# Effect of 11-day hindlimb immobilization on cationic metabolites in gastrocnemius of FoxO1,3,4-floxed control mice

The right hindlimb of male mice carrying floxed FoxO1,3,4 alleles without Cre was held still in a glued plastic tube for 11 days. Their gastrocnemius was compared with that of non-immobilized mice of the same genotype. Disuse of this kind causes FoxO-driven muscle atrophy. Cationic metabolites were measured by capillary electrophoresis time-of-flight mass spectrometry.

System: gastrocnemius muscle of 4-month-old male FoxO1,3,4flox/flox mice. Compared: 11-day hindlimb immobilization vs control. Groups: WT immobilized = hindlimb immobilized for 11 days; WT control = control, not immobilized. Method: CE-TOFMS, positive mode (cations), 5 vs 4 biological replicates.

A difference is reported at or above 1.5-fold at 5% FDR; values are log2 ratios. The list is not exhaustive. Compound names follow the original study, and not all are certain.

Of 125 compounds tested, 11 were higher and 9 lower in “WT immobilized” than in “WT control”.

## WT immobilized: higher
compound	log2_ratio
1-Methylnicotinamide	+1.2
Adenosine	+1.1
Glycerophosphocholine	+1.0
N-Acetylserine	+1.0
Hypoxanthine	+0.9
Putrescine	+0.9
Inosine	+0.8
Xanthine	+0.7
Gly-Asp	+0.7
Ser-Glu	+0.6
3-Hydroxyisovalerylcarnitine	+0.6

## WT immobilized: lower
name	log2_ratio
Hydroxyproline	-1.6
Imidazolelactic acid	-1.4
Succinylcarnitine	-1.3
CAR 4:0	-1.1
1-Pyrroline-5-carboxylic acid	-1.0
Sarcosine	-0.9
Pipecolic acid	-0.8
Citrulline	-0.7
Hypotaurine	-0.7

Several purine nucleotide breakdown products rise together in the immobilized muscle: adenosine, inosine, hypoxanthine and xanthine. Hydroxyproline, a collagen-derived amino acid, falls, as do 1-pyrroline-5-carboxylic acid and citrulline, which belong to proline and arginine metabolism.